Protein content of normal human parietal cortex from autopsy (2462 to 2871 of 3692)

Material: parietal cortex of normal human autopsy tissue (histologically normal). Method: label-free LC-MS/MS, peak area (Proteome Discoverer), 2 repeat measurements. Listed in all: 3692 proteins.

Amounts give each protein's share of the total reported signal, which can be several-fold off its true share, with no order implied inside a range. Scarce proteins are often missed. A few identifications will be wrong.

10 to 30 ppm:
• ABC-type organic anion transporter ABCA8 (ABCA8) [O94911]
• Malonate--CoA ligase ACSF3, mitochondrial (ACSF3) [Q4G176]
• Protein argonaute-1 (AGO1) [Q9UL18]
• Protein AHNAK2 (AHNAK2) [Q8IVF2]
• AH receptor-interacting protein (AIP) [O00170]
• A-kinase anchor protein 7 isoform gamma (AKAP7) [Q9P0M2]
• Annexin A7 (ANXA7) [P20073]
• Rho GTPase-activating protein 26 (ARHGAP26) [Q9UNA1]
• Arf-GAP with SH3 domain, ANK repeat and PH domain-containing protein 1 (ASAP1) [Q9ULH1]
• Late secretory pathway protein AVL9 homolog (AVL9) [Q8NBF6]
• Protein C10 (C12orf57) [Q99622]
• Calcium-binding protein 1 (CABP1) [Q9NZU7]
• Voltage-dependent calcium channel gamma-2 subunit (CACNG2) [Q9Y698]
• Centrosomal protein of 170 kDa protein B (CEP170B) [Q9Y4F5]
• Citron Rho-interacting kinase (CIT) [O14578]
• CAP-Gly domain-containing linker protein 1 (CLIP1) [P30622]
• Coronin-1B (CORO1B) [Q9BR76]
• Carboxypeptidase M (CPM) [P14384]
• Casein kinase I isoform delta (CSNK1D) [P48730]
• m7GpppX diphosphatase (DCPS) [Q96C86]
• DDRGK domain-containing protein 1 (DDRGK1) [Q96HY6]
• Disks large-associated protein 1 (DLGAP1) [O14490]
• DnaJ homolog subfamily B member 11 (DNAJB11) [Q9UBS4]
• Enoyl-CoA delta isomerase 2 (ECI2) [O75521]
• Eukaryotic translation elongation factor 1 epsilon-1 (EEF1E1) [O43324]
• EF-hand domain-containing protein D1 (EFHD1) [Q9BUP0]
• Protein EFR3 homolog A (EFR3A) [Q14156]
• Eukaryotic translation initiation factor 3 subunit F (EIF3F) [O00303]
• Exocyst complex component 8 (EXOC8) [Q8IYI6]
• Fermitin family homolog 2 (FERMT2) [Q96AC1]
• Formin-2 (FMN2) [Q9NZ56]
• Gamma-aminobutyric acid type B receptor subunit 1 (GABBR1) [Q9UBS5]
• Glutamate decarboxylase 2 (GAD2) [Q05329]
• 1,4-alpha-glucan-branching enzyme (GBE1) [Q04446]
• Beta-hexosaminidase subunit beta (HEXB) [P07686]
• Heat shock protein beta-8 (HSPB8) [Q9UJY1]
• Immunoglobulin-binding protein 1 (IGBP1) [P78318]
• Protein turtle homolog B (IGSF9B) [Q9UPX0]
• Scaffold protein ILK (ILK) [Q13418]
• Inositol polyphosphate-4-phosphatase type I A (INPP4A) [Q96PE3]
• Inositol-3-phosphate synthase 1 (ISYNA1) [Q9NPH2]
• Leucine--tRNA ligase, cytoplasmic (LARS1) [Q9P2J5]
• Leucine-rich repeat LGI family member 4 (LGI4) [Q8N135]
• Leucine-rich repeat-containing protein 40 (LRRC40) [Q9H9A6]
• Membrane-bound acylglycerophosphatidylinositol O-acyltransferase MBOAT7 (MBOAT7) [Q96N66]
• DNA replication licensing factor MCM4 (MCM4) [P33991]
• Methyltransferase-like 26 (METTL26) [Q96S19]
• Molybdopterin synthase sulfur carrier subunit (MOCS2) [O96033]
• Protein MON2 homolog (MON2) [Q7Z3U7]
• Methylsterol monooxygenase 1 (MSMO1) [Q15800]
• Nascent polypeptide-associated complex subunit alpha, muscle-specific form (NACA) [E9PAV3]
• Neurofibromin (NF1) [P21359]
• P2X purinoceptor 7 (P2RX7) [Q99572]
• Pecanex-like protein 2 (PCNX2) [A6NKB5]
• 6-phosphofructo-2-kinase/fructose-2,6-bisphosphatase 4 (PFKFB4) [Q16877]
• 85/88 kDa calcium-independent phospholipase A2 (PLA2G6) [O60733]
• 1-phosphatidylinositol 4,5-bisphosphate phosphodiesterase gamma-1 (PLCG1) [P19174]
• Pleckstrin homology domain-containing family A member 1 (PLEKHA1) [Q9HB21]
• Phospholipid scramblase 4 (PLSCR4) [Q9NRQ2]
• Paraneoplastic antigen-like protein 8B (PNMA8B) [Q9ULN7]
• Peptidyl-prolyl cis-trans isomerase-like 3 (PPIL3) [Q9H2H8]
• Protein phosphatase 1 regulatory subunit 21 (PPP1R21) [Q6ZMI0]
• Exopolyphosphatase PRUNE1 (PRUNE1) [Q86TP1]
• Protein prune homolog 2 (PRUNE2) [Q8WUY3]
• Tyrosine-protein phosphatase non-receptor type 5 (PTPN5) [P54829]
• Receptor-type tyrosine-protein phosphatase N2 (PTPRN2) [Q92932]
• Ras GTPase-activating protein nGAP (RASAL2) [Q9UJF2]
• RNA-binding protein 14 (RBM14) [Q96PK6]
• RNA-binding protein 39 (RBM39) [Q14498]
• RalBP1-associated Eps domain-containing protein 2 (REPS2) [Q8NFH8]
• Mitochondrial Rho GTPase 2 (RHOT2) [Q8IXI1]
• Small ribosomal subunit protein uS19 (RPS15) [P62841]
• Small ribosomal subunit protein eS7 (RPS7) [P62081]
• Ryanodine receptor 1 (RYR1) [P21817]
• Ryanodine receptor 3 (RYR3) [Q15413]
• Semaphorin-4D (SEMA4D) [Q92854]
• Histone-lysine N-methyltransferase SETD7 (SETD7) [Q8WTS6]
• Splicing factor 3B subunit 1 (SF3B1) [O75533]
• SH2 domain-containing protein 5 (SH2D5) [Q6ZV89]
• SH3 and multiple ankyrin repeat domains protein 2 (SHANK2) [Q9UPX8]
• Solute carrier family 12 member 4 (SLC12A4) [Q9UP95]
• Sodium/potassium/calcium exchanger 2 (SLC24A2) [Q9UI40]
• Tricarboxylate transport protein, mitochondrial (SLC25A1) [P53007]
• WD40 repeat-containing protein SMU1 (SMU1) [Q2TAY7]
• U1 small nuclear ribonucleoprotein 70 kDa (SNRNP70) [P08621]
• Sorting nexin-5 (SNX5) [Q9Y5X3]
• Sorting nexin-6 (SNX6) [Q9UNH7]
• Extracellular superoxide dismutase [Cu-Zn] (SOD3) [P08294]
• Mitochondrial inner membrane m-AAA protease component paraplegin (SPG7) [Q9UQ90]
• Signal transducing adapter molecule 2 (STAM2) [O75886]
• Stromal interaction molecule 1 (STIM1) [Q13586]
• Serine/threonine-protein kinase STK11 (STK11) [Q15831]
• Stathmin-3 (STMN3) [Q9NZ72]
• TBC1 domain family member 24 (TBC1D24) [Q9ULP9]
• TBC1 domain family member 9B (TBC1D9B) [Q66K14]
• Transcription elongation factor A protein-like 6 (TCEAL6) [Q6IPX3]
• Protein THEM6 (THEM6) [Q8WUY1]
• Thimet oligopeptidase (THOP1) [P52888]
• Calcium load-activated calcium channel (TMCO1) [Q9UM00]
• Transformer-2 protein homolog beta (TRA2B) [P62995]
• Tetratricopeptide repeat protein 7B (TTC7B) [Q86TV6]
• Ubiquitin-conjugating enzyme E2 K (UBE2K) [P61086]
• Vasodilator-stimulated phosphoprotein (VASP) [P50552]
• Actin-binding protein WASF1 (WASF1) [Q92558]
• Wolframin (WFS1) [O76024]

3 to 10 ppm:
• Phosphatidylserine lipase ABHD16A (ABHD16A) [O95870]
• Alpha/beta hydrolase domain-containing protein 17B (ABHD17B) [Q5VST6]
• Monoacylglycerol lipase ABHD6 (ABHD6) [Q9BV23]
• Costars family protein ABRACL (ABRACL) [Q9P1F3]
• Peroxisomal acyl-coenzyme A oxidase 3 (ACOX3) [O15254]
• Arf-GAP with GTPase, ANK repeat and PH domain-containing protein 1 (AGAP1) [Q9UPQ3]
• Arf-GAP with GTPase, ANK repeat and PH domain-containing protein 2 (AGAP2) [Q99490]
• 1-acyl-sn-glycerol-3-phosphate acyltransferase delta (AGPAT4) [Q9NRZ5]
• Alkyldihydroxyacetonephosphate synthase, peroxisomal (AGPS) [O00116]
• Cytosolic carboxypeptidase 1 (AGTPBP1) [Q9UPW5]
• Apoptosis-inducing factor 3 (AIFM3) [Q96NN9]
• AP-3 complex subunit beta-1 (AP3B1) [O00203]
• Rho GTPase-activating protein 21 (ARHGAP21) [Q5T5U3]
• Rho GTPase-activating protein 23 (ARHGAP23) [Q9P227]
• Rho guanine nucleotide exchange factor 9 (ARHGEF9) [O43307]
• ADP-ribosylation factor-like protein 1 (ARL1) [P40616]
• ADP-ribosylation factor-like protein 6 (ARL6) [Q9H0F7]
• Arf-GAP with SH3 domain, ANK repeat and PH domain-containing protein 2 (ASAP2) [O43150]
• Probable bifunctional dTTP/UTP pyrophosphatase/methyltransferase protein (ASMTL) [O95671]
• Astrotactin-1 (ASTN1) [O14525]
• Autophagy-related protein 2 homolog B (ATG2B) [Q96BY7]
• Copper transport protein ATOX1 (ATOX1) [O00244]
• Phospholipid-transporting ATPase IB (ATP8A2) [Q9NTI2]
• BAG family molecular chaperone regulator 5 (BAG5) [Q9UL15]
• Bcl-2-like protein 13 (BCL2L13) [Q9BXK5]
• Seipin (BSCL2) [Q96G97]
• Mitotic checkpoint protein BUB3 (BUB3) [O43684]
• Carbonic anhydrase 14 (CA14) [Q9ULX7]
• Carbonic anhydrase 4 (CA4) [P22748]
• Carbonic anhydrase-related protein (CA8) [P35219]
• Voltage-dependent L-type calcium channel subunit beta-1 (CACNB1) [Q02641]
• Voltage-dependent L-type calcium channel subunit beta-3 (CACNB3) [P54284]
• Voltage-dependent L-type calcium channel subunit beta-4 (CACNB4) [O00305]
• Calpain-5 (CAPN5) [O15484]
• Caprin-1 (CAPRIN1) [Q14444]
• E3 ubiquitin-protein ligase CBL (CBL) [P22681]
• Coiled-coil and C2 domain-containing protein 1A (CC2D1A) [Q6P1N0]
• Coiled-coil domain-containing protein 22 (CCDC22) [O60826]
• Coiled-coil domain-containing protein 90B, mitochondrial (CCDC90B) [Q9GZT6]
• Coiled-coil domain-containing protein 91 (CCDC91) [Q7Z6B0]
• Vacuolar fusion protein CCZ1 homolog B (CCZ1B) [P86790]
• Cyclin-dependent kinase inhibitor 1B (CDKN1B) [P46527]
• CUGBP Elav-like family member 1 (CELF1) [Q92879]
• CUGBP Elav-like family member 2 (CELF2) [O95319]
• Complement factor B (CFB) [P00751]
• Complement factor H (CFH) [P08603]
• Cx9C motif-containing protein 4 (CMC4) [P56277]
• CNK3/IPCEF1 fusion protein (CNK3/IPCEF1) [G9CGD6]
• Connector enhancer of kinase suppressor of ras 2 (CNKSR2) [Q8WXI2]
• Metal transporter CNNM2 (CNNM2) [Q9H8M5]
• Metal transporter CNNM4 (CNNM4) [Q6P4Q7]
• CCR4-NOT transcription complex subunit 1 (CNOT1) [A5YKK6]
• Protein canopy homolog 3 (CNPY3) [Q9BT09]
• Contactin-associated protein-like 4 (CNTNAP4) [Q9C0A0]
• COMM domain-containing protein 3 (COMMD3) [Q9UBI1]
• Coatomer subunit gamma-2 (COPG2) [Q9UBF2]
• Carboxypeptidase Q (CPQ) [Q9Y646]
• Cleavage and polyadenylation specificity factor subunit 6 (CPSF6) [Q16630]
• Carnitine O-palmitoyltransferase 2, mitochondrial (CPT2) [P23786]
• CRACD-like protein (CRACDL) [Q6NV74]
• Ciliary rootlet coiled-coil protein 2 (CROCC2) [H7BZ55]
• Cartilage acidic protein 1 (CRTAC1) [Q9NQ79]
• Casein kinase I isoform epsilon (CSNK1E) [P49674]
• Cullin-4A (CUL4A) [Q13619]
• Cullin-4B (CUL4B) [Q13620]
• Disabled homolog 2-interacting protein (DAB2IP) [Q5VWQ8]
• Dolichyl-diphosphooligosaccharide--protein glycosyltransferase subunit DAD1 (DAD1) [P61803]
• Diacylglycerol lipase-alpha (DAGLA) [Q9Y4D2]
• Protein DDI1 homolog 2 (DDI2) [Q5TDH0]
• Probable ATP-dependent RNA helicase DDX6 (DDX6) [P26196]
• DENN domain-containing protein 10 (DENND10) [Q8TCE6]
• DENN domain-containing protein 4B (DENND4B) [O75064]
• H/ACA ribonucleoprotein complex subunit DKC1 (DKC1) [O60832]
• DnaJ homolog subfamily A member 3, mitochondrial (DNAJA3) [Q96EY1]
• Dolichol-phosphate mannosyltransferase subunit 1 (DPM1) [O60762]
• Dipeptidyl peptidase 2 (DPP7) [Q9UHL4]
• Dynein light chain Tctex-type 1 (DYNLT1) [P63172]
• Translation initiation factor eIF2B subunit gamma (EIF2B3) [Q9NR50]
• Translation initiation factor eIF2B subunit epsilon (EIF2B5) [Q13144]
• Eukaryotic translation initiation factor 3 subunit D (EIF3D) [O15371]
• Eukaryotic translation initiation factor 3 subunit L (EIF3L) [Q9Y262]
• Eukaryotic translation initiation factor 4 gamma 3 (EIF4G3) [O43432]
• Bis(5'-adenosyl)-triphosphatase ENPP4 (ENPP4) [Q9Y6X5]
• Epidermal growth factor receptor substrate 15 (EPS15) [P42566]
• Endoplasmic reticulum metallopeptidase 1 (ERMP1) [Q7Z2K6]
• Exocyst complex component 1 (EXOC1) [Q9NV70]
• Exocyst complex component 3 (EXOC3) [O60645]
• Protein FAM234B (FAM234B) [A2RU67]
• Protein FAM98A (FAM98A) [Q8NCA5]
• Protein FMC1 homolog (FMC1) [Q96HJ9]
• Ketosamine-3-kinase (FN3KRP) [Q9HA64]
• Protein farnesyltransferase/geranylgeranyltransferase type-1 subunit alpha (FNTA) [P49354]
• FSD1-like protein (FSD1L) [Q9BXM9]
• Ras GTPase-activating protein-binding protein 1 (G3BP1) [Q13283]
• Gamma-aminobutyric acid type B receptor subunit 2 (GABBR2) [O75899]
• GTPase-activating protein and VPS9 domain-containing protein 1 (GAPVD1) [Q14C86]
• Non-lysosomal glucosylceramidase (GBA2) [Q9HCG7]
• ADP-ribosylation factor-binding protein GGA1 (GGA1) [Q9UJY5]
• Glycerol kinase 2 (GK2) [Q14410]
• Mannose-1-phosphate guanylyltransferase catalytic subunit beta (GMPPB) [Q9Y5P6]
• Golgin subfamily A member 8T (GOLGA8T) [H3BQL2]
• Golgi SNAP receptor complex member 2 (GOSR2) [O14653]
• Glypican-5 (GPC5) [P78333]
• Metabotropic glycine receptor (GPR158) [Q5T848]
• G-protein-signaling modulator 1 (GPSM1) [Q86YR5]
• Metabotropic glutamate receptor 2 (GRM2) [Q14416]
• Metabotropic glutamate receptor 3 (GRM3) [Q14832]
• E3 ubiquitin-protein ligase HACE1 (HACE1) [Q8IYU2]
• HLA class I histocompatibility antigen, A alpha chain (HLA-A) [P04439]
• 3-hydroxy-3-methylglutaryl-coenzyme A reductase (HMGCR) [P04035]
• Non-histone chromosomal protein HMG-17 (HMGN2) [P05204]
• Hsp70-binding protein 1 (HSPBP1) [Q9NZL4]
• Interferon-induced protein with tetratricopeptide repeats 5 (IFIT5) [Q13325]
• Inosine-5'-monophosphate dehydrogenase 2 (IMPDH2) [P12268]
• Iron-sulfur cluster assembly enzyme ISCU (ISCU) [Q9H1K1]
• Integrin beta-4 (ITGB4) [P16144]
• Junctional adhesion molecule B (JAM2) [P57087]
• Katanin p60 ATPase-containing subunit A-like 1 (KATNAL1) [Q9BW62]
• Calcium-activated potassium channel subunit alpha-1 (KCNMA1) [Q12791]
• UPF0606 protein KIAA1549L (KIAA1549L) [Q6ZVL6]
• Kinesin-like protein KIF17 (KIF17) [Q9P2E2]
• Kinesin-like protein KIF3B (KIF3B) [O15066]
• Kallikrein-6 (KLK6) [Q92876]
• Importin subunit alpha-3 (KPNA4) [O00629]
• Keratin, type I cytoskeletal 9 (KRT9) [P35527]
• Laminin subunit beta-2 (LAMB2) [P55268]
• Lipid droplet-associated hydrolase (LDAH) [Q9H6V9]
• LIM and calponin homology domains-containing protein 1 (LIMCH1) [Q9UPQ0]
• LIM domain kinase 1 (LIMK1) [P53667]
• LIM and senescent cell antigen-like-containing domain protein 1 (LIMS1) [P48059]
• Lysosomal acid lipase/cholesteryl ester hydrolase (LIPA) [P38571]
• Protein LSM14 homolog B (LSM14B) [Q9BX40]
• Leucine zipper protein 1 (LUZP1) [Q86V48]
• Protein LZIC (LZIC) [Q8WZA0]
• Membrane-associated guanylate kinase, WW and PDZ domain-containing protein 2 (MAGI2) [Q86UL8]
• Dual specificity mitogen-activated protein kinase kinase 7 (MAP2K7) [O14733]
• E3 ubiquitin-protein ligase MARCHF5 (MARCHF5) [Q9NX47]
• Microtubule-associated serine/threonine-protein kinase 3 (MAST3) [O60307]
• NADP-dependent malic enzyme (ME1) [P48163]
• [F-actin]-monooxygenase MICAL3 (MICAL3) [Q7RTP6]
• Mitochondrial pyruvate carrier 1 (MPC1) [Q9Y5U8]
• Metallothionein-1F (MT1F) [P04733]
• Serine/threonine-protein kinase mTOR (MTOR) [P42345]
• Metaxin-1 (MTX1) [Q13505]
• Myelin expression factor 2 (MYEF2) [Q9P2K5]
• Unconventional myosin-VI (MYO6) [Q9UM54]
• N-alpha-acetyltransferase 25, NatB auxiliary subunit (NAA25) [Q14CX7]
• NBAS subunit of NRZ tethering complex (NBAS) [A2RRP1]
• Nuclear distribution protein nudE-like 1 (NDEL1) [Q9GZM8]
• Acyl carrier protein, mitochondrial (NDUFAB1) [O14561]
• NADH dehydrogenase [ubiquinone] 1 beta subcomplex subunit 5, mitochondrial (NDUFB5) [O43674]
• Protein kinase C-binding protein NELL2 (NELL2) [Q99435]
• NFU1 iron-sulfur cluster scaffold homolog, mitochondrial (NFU1) [Q9UMS0]
• Glycylpeptide N-tetradecanoyltransferase 1 (NMT1) [P30419]
• Nucleolar protein 56 (NOP56) [O00567]
• Nuclear protein localization protein 4 homolog (NPLOC4) [Q8TAT6]
• Neuronal pentraxin receptor (NPTXR) [O95502]
• Cytosolic 5'-nucleotidase 1A (NT5C1A) [Q9BXI3]
• NUAK family SNF1-like kinase 1 (NUAK1) [O60285]
• Uridine diphosphate glucose pyrophosphatase NUDT14 (NUDT14) [O95848]
• U8 snoRNA-decapping enzyme (NUDT16) [Q96DE0]
• Diphosphoinositol polyphosphate phosphohydrolase 2 (NUDT4) [Q9NZJ9]
• Nuclear mitotic apparatus protein 1 (NUMA1) [Q14980]
• Oxysterol-binding protein-related protein 10 (OSBPL10) [Q9BXB5]
• Oxysterol-binding protein-related protein 6 (OSBPL6) [Q9BZF3]
• Polyadenylate-binding protein 2 (PABPN1) [Q86U42]
• Lymphokine-activated killer T-cell-originated protein kinase (PBK) [Q96KB5]
• Protocadherin-7 (PCDH7) [O60245]
• Prenylcysteine oxidase 1-like (PCYOX1L) [Q8NBM8]
• 28 kDa heat- and acid-stable phosphoprotein (PDAP1) [Q13442]
• PDZ and LIM domain protein 5 (PDLIM5) [Q96HC4]
• 3-phosphoinositide-dependent protein kinase 1 (PDPK1) [O15530]
• Peroxisomal membrane protein 11B (PEX11B) [O96011]
• 6-phosphofructo-2-kinase/fructose-2,6-bisphosphatase 3 (PFKFB3) [Q16875]
• Phosphoacetylglucosamine mutase (PGM3) [O95394]
• GPI-anchor transamidase (PIGK) [Q92643]
• GPI-anchor transamidase component PIGS (PIGS) [Q96S52]
• Phosphatidylinositol 3-kinase regulatory subunit beta (PIK3R2) [O00459]
• Type 2 phosphatidylinositol 4,5-bisphosphate 4-phosphatase (PIP4P2) [Q8N4L2]
• cAMP-dependent protein kinase inhibitor alpha (PKIA) [P61925]
• Phospholipase A-2-activating protein (PLAA) [Q9Y263]
• Putative phospholipase B-like 2 (PLBD2) [Q8NHP8]
• Inactive phospholipase C-like protein 2 (PLCL2) [Q9UPR0]
• Plexin-B2 (PLXNB2) [O15031]
• Phosphomevalonate kinase (PMVK) [Q15126]
• GDP-fucose protein O-fucosyltransferase 1 (POFUT1) [Q9H488]
• Serine/threonine-protein phosphatase 6 catalytic subunit (PPP6C) [O00743]
• Serine/threonine-protein phosphatase 6 regulatory subunit 2 (PPP6R2) [O75170]
• cAMP-dependent protein kinase type I-beta regulatory subunit (PRKAR1B) [P31321]
• Protein kinase C iota type (PRKCI) [P41743]
• Proline dehydrogenase 1, mitochondrial (PRODH) [O43272]
• Pre-mRNA-processing factor 19 (PRPF19) [Q9UMS4]
• Proteasome subunit beta type-7 (PSMB7) [Q99436]
• Prostaglandin-H2 D-isomerase (PTGDS) [P41222]
• Pleiotrophin (PTN) [P21246]
• Poly(U)-binding-splicing factor PUF60 (PUF60) [Q9UHX1]
• Pyrroline-5-carboxylate reductase 3 (PYCR3) [Q53H96]
• Queuosine 5'-phosphate N-glycosylase/hydrolase (QNG1) [Q5T6V5]
• Rab-like protein 6 (RABL6) [Q3YEC7]
• Ras-related protein Ral-B (RALB) [P11234]
• RalA-binding protein 1 (RALBP1) [Q15311]
• Ras GTPase-activating protein 1 (RASA1) [P20936]
• RNA-binding protein 12 (RBM12) [Q9NTZ6]
• Retinol dehydrogenase 14 (RDH14) [Q9HBH5]
• RalBP1-associated Eps domain-containing protein 1 (REPS1) [Q96D71]
• Riboflavin kinase (RFK) [Q969G6]
• Chaperone Ric-8A (RIC8A) [Q9NPQ8]
• E3 ubiquitin-protein ligase RNF170 (RNF170) [Q96K19]
• mRNA cap guanine-N(7) methyltransferase (RNMT) [O43148]
• Ribosomal protein uL24-like (RPL26L1) [Q9UNX3]
• Large ribosomal subunit protein eL28 (RPL28) [P46779]
• Large ribosomal subunit protein eL34 (RPL34) [P49207]
• Ribosomal protein uL3-like (RPL3L) [Q92901]
• Ribonuclease P protein subunit p38 (RPP38) [P78345]
• Small ribosomal subunit protein eS17 (RPS17) [P08708]
• Small ribosomal subunit protein eS26 (RPS26) [P62854]
• Small ribosomal subunit protein eS28 (RPS28) [P62857]
• Ras-related GTP-binding protein A (RRAGA) [Q7L523]
• Scinderin (SCIN) [Q9Y6U3]
• Sodium channel protein type 1 subunit alpha (SCN1A) [P35498]
• SCY1-like protein 2 (SCYL2) [Q6P3W7]
• Selenoprotein F (SELENOF) [O60613]
• Serpin B9 (SERPINB9) [P50453]
• Splicing factor 3B subunit 2 (SF3B2) [Q13435]
• SH3 and multiple ankyrin repeat domains protein 1 (SHANK1) [Q9Y566]
• SHC-transforming protein 3 (SHC3) [Q92529]
• Mitochondrial carnitine/acylcarnitine carrier protein (SLC25A20) [O43772]
• Mitochondrial adenyl nucleotide antiporter SLC25A24 (SLC25A24) [Q6NUK1]
• Mitochondrial adenyl nucleotide antiporter SLC25A25 (SLC25A25) [Q6KCM7]
• Mitochondrial uncoupling protein 4 (SLC25A27) [O95847]
• Mitochondrial glutathione transporter SLC25A40 (SLC25A40) [Q8TBP6]
• Mitochondrial outer membrane protein SLC25A46 (SLC25A46) [Q96AG3]
• Proton myo-inositol cotransporter (SLC2A13) [Q96QE2]
• Zinc transporter ZIP10 (SLC39A10) [Q9ULF5]
• Metal cation symporter ZIP14 (SLC39A14) [Q15043]
• Sodium/hydrogen exchanger 1 (SLC9A1) [P19634]
• SWI/SNF complex subunit SMARCC1 (SMARCC1) [Q92922]
• SWI/SNF complex subunit SMARCC2 (SMARCC2) [Q8TAQ2]
• Small integral membrane protein 13 (SMIM13) [P0DJ93]
• SNARE-associated protein Snapin (SNAPIN) [O95295]
• Small nuclear ribonucleoprotein Sm D2 (SNRPD2) [P62316]
• Cytospin-B (SPECC1) [Q5M775]
• SPRY domain-containing protein 4 (SPRYD4) [Q8WW59]
• Sequestosome-1 (SQSTM1) [Q13501]
• Signal recognition particle subunit SRP68 (SRP68) [Q9UHB9]
• Serine racemase (SRR) [Q9GZT4]
• Serine/arginine repetitive matrix protein 2 (SRRM2) [Q9UQ35]
• Serine/arginine-rich splicing factor 4 (SRSF4) [Q08170]
• Serine/arginine-rich splicing factor 6 (SRSF6) [Q13247]
• Serine/arginine-rich splicing factor 9 (SRSF9) [Q13242]
• Lupus La protein (SSB) [P05455]
• Translocon-associated protein subunit alpha (SSR1) [P43307]
• SH3 and cysteine-rich domain-containing protein 2 (STAC2) [Q6ZMT1]
• STAM-binding protein (STAMBP) [O95630]
• Signal transducer and activator of transcription 3 (STAT3) [P40763]
• Serine/threonine-protein kinase 25 (STK25) [O00506]
• Striatin-3 (STRN3) [Q13033]
• Steryl-sulfatase (STS) [P08842]
• Sulfite oxidase, mitochondrial (SUOX) [P51687]
• Synapse-associated protein 1 (SYAP1) [Q96A49]
• Phosphatidate cytidylyltransferase, mitochondrial (TAMM41) [Q96BW9]
• Transport and Golgi organization protein 2 homolog (TANGO2) [Q6ICL3]
• Deoxyribonuclease TATDN1 (TATDN1) [Q6P1N9]
• TBC1 domain family member 13 (TBC1D13) [Q9NVG8]
• TBC1 domain family member 17 (TBC1D17) [Q9HA65]
• Tubulin-specific chaperone C (TBCC) [Q15814]
• Serine/threonine-protein kinase TBK1 (TBK1) [Q9UHD2]
• T-complex protein 11-like protein 1 (TCP11L1) [Q9NUJ3]
• Calcineurin B homologous protein 3 (TESC) [Q96BS2]
• Threonine synthase-like 1 (THNSL1) [Q8IYQ7]
• Thiamine-triphosphatase (THTPA) [Q9BU02]
• Mitochondrial import inner membrane translocase subunit Tim10 (TIMM10) [P62072]
• Transmembrane protein 245 (TMEM245) [Q9H330]
• Cell cycle control protein 50A (TMEM30A) [Q9NV96]
• Novel acetylcholine receptor chaperone (TMEM35A) [Q53FP2]
• Trimethyllysine dioxygenase, mitochondrial (TMLHE) [Q9NVH6]
• Thioredoxin-related transmembrane protein 1 (TMX1) [Q9H3N1]
• Thioredoxin-related transmembrane protein 2 (TMX2) [Q9Y320]
• Mitochondrial import receptor subunit TOM40 homolog (TOMM40) [O96008]
• DNA topoisomerase 2-beta (TOP2B) [Q02880]
• Torsin-1A-interacting protein 1 (TOR1AIP1) [Q5JTV8]
• Nucleoprotein TPR (TPR) [P12270]
• Trafficking protein particle complex subunit 10 (TRAPPC10) [P48553]
• Trafficking protein particle complex subunit 3 (TRAPPC3) [O43617]
• Trafficking protein particle complex subunit 5 (TRAPPC5) [Q8IUR0]
• Gamma-tubulin complex component 3 (TUBGCP3) [Q96CW5]
• Ubiquitin-like modifier-activating enzyme 6 (UBA6) [A0AVT1]
• SUMO-conjugating enzyme UBC9 (UBE2I) [P63279]
• E3 ubiquitin-protein ligase UBR1 (UBR1) [Q8IWV7]
• UBX domain-containing protein 7 (UBXN7) [O94888]
• Ubiquitin-fold modifier 1 (UFM1) [P61960]
• Protein unc-119 homolog A (UNC119) [Q13432]
• Protein unc-119 homolog B (UNC119B) [A6NIH7]
• Protein unc-13 homolog B (UNC13B) [O14795]
• Protein unc-13 homolog C (UNC13C) [Q8NB66]
• Ubiquinol-cytochrome c reductase complex assembly factor 2 (UQCC2) [Q9BRT2]
• Ubiquitin carboxyl-terminal hydrolase 15 (USP15) [Q9Y4E8]
• Ubiquitin carboxyl-terminal hydrolase 47 (USP47) [Q96K76]
• Protein VAC14 homolog (VAC14) [Q08AM6]
• Intermembrane lipid transfer protein VPS13A (VPS13A) [Q96RL7]
• Vacuolar protein sorting-associated protein 33A (VPS33A) [Q96AX1]
• WD repeat-containing protein 11 (WDR11) [Q9BZH6]
• WD repeat-containing protein 41 (WDR41) [Q9HAD4]
• Methylosome protein WDR77 (WDR77) [Q9BQA1]
• Zinc finger C2HC domain-containing protein 1A (ZC2HC1A) [Q96GY0]